== Metabolites in mouse bone marrow-derived macrophages 18 h after engulfing live E. coli, negative-mode LC-MS ==

Wild-type mouse bone marrow-derived macrophages were exposed to live E. coli at about 50 bacteria per cell and harvested 18 hours later. The bacteria were a thymidine-dependent strain grown on uniformly 13C-labelled glucose, so carbon the macrophages take up from degraded bacteria can be traced. Metabolites were extracted from washed cell pellets and measured by reversed-phase LC-MS in negative ion mode.

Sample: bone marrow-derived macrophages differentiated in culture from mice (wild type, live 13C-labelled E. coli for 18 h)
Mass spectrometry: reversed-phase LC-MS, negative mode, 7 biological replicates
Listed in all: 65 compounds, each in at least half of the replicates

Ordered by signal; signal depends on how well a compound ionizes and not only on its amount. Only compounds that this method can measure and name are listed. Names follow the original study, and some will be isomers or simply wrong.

Palmitic acid
Stearic acid
Taurine
Malic acid
Pyrophosphate
Glutathione
Itaconic acid
Myristic acid
Lactic acid
Oleic acid
Lauric acid
Phosphoethanolamine
Caprylic acid
FA 20:4
Glycerophosphoethanolamine
Heptanoic acid
Docosapentaenoic acid
Caproic acid
Docosahexaenoic acid
N-Acetylneuraminic acid
Ascorbic acid
Fumaric acid
AMP
Pyruvic acid
2-Oxoglutaric acid
Glucose
Dimethylglycine
Cytidine
Linoleic acid
EPA
Succinic acid
Dihomo-gamma-linolenic acid
Ribose 1-phosphate
2-Hydroxyglutaric acid or Citramalic acid
trans-4-Hydroxyproline
Cysteinesulfinic acid
Cysteic acid
Glycerol 3-phosphate
UMP
Hypoxanthine
Citric acid
5,6-Dihydrothymine
Arabitol
GMP
Sedoheptulose 1-phosphate
Argininosuccinic acid
2-Phosphoglyceric acid or 3-Phosphoglyceric acid
N-Glycolylneuraminic acid
Mannitol
CMP
Hypotaurine
UDP-N-acetylglucosamine
IMP
ADP-ribose
6-Phosphogluconolactone
S-Glutathionylcysteine
UDP-glucose
Glucosamine 1-phosphate
Inosine
3-Phosphonooxypyruvic acid
Maltose
2-Oxoglutaramic acid
dAMP
4-Pyridoxic acid
Glutathione disulfide

The long-chain fatty acids palmitic and stearic acid dominate, followed by taurine, malate, glutathione and itaconate. Pools that receive bacterial carbon, such as nucleotides, may therefore appear smaller than they really are.